# ISG15 ubiquitin like modifier (ISG15) in Sus scrofa

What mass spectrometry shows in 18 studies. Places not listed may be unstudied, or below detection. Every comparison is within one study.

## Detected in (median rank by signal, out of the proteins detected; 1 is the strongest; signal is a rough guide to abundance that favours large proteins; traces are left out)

• peripheral blood mononuclear cells — rank 75 of 2800 (1 study)
• jejunum (Sus scrofa domesticus with Porcine epidemic diarrhea virus) — rank 160 of 1300 (1 study)
• jejunum — rank 280 of 1300 (1 study)
• endometrium — rank 720 of 5100 (1 study)
• heart left ventricle — rank 650 of 3500 (1 study)
• pancreas — rank 1300 of 6900 (1 study)
• lung — rank 1500 of 6100 (1 study)
• lung — rank 1200 of 2800 (2 studies, 260 to 2100)
• left ventricle — rank 1900 of 5000 (1 study)
• right ventricle — rank 2000 of 5000 (1 study)
• right atrium — rank 2100 of 5200 (1 study)
• caudate nucleus — rank 2100 of 5100 (1 study)
• liver — rank 2200 of 5600 (1 study)
• jejunum — rank 1800 of 3500 (1 study)
• lung lower lobe — rank 1900 of 3200 (1 study)
• left atrium — rank 2500 of 5200 (1 study)
• lung upper lobe — rank 1900 of 2900 (1 study)
• distal colon — rank 2100 of 3200 (1 study)
• pancreatic ductal organoids — rank 3400 of 8300 (1 study)
• duodenum — rank 2300 of 3500 (1 study)
• cerebral cortex — rank 3000 of 4600 (1 study)
• anterior pituitary cells — rank 4400 of 6400 (1 study)

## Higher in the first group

• jejunum of 7-day-old piglets; PEDV infection vs uninfected control: 1.8x (n=7)
• cytosolic fraction of kidney from weaned piglets; antioxidant supplementation vs none, both on mycotoxin-contaminated diet: 3.9x (n=4)
• liver of 3-day-old wild-type piglets; born to hyperglycemic mothers vs born to normoglycemic mothers: 5.4x (n=9)
• longissimus dorsi muscle of small-body Lijiang pigs; 6 months vs 0 months old, small-body Lijiang pigs: 3x (n=3)
• lung biopsies of anaesthetised Yorkshire pigs; endpoint after lipopolysaccharide-induced lung injury vs before injury: 2.3x (n=5)

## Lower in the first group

• backfat of Ningxiang barrow pigs; 360 days vs 60 days of age: 2.7x (n=3)

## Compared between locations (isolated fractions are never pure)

• gastrointestinal mucus of adult pig; jejunum vs proximal colon: 1.7x higher (n=3)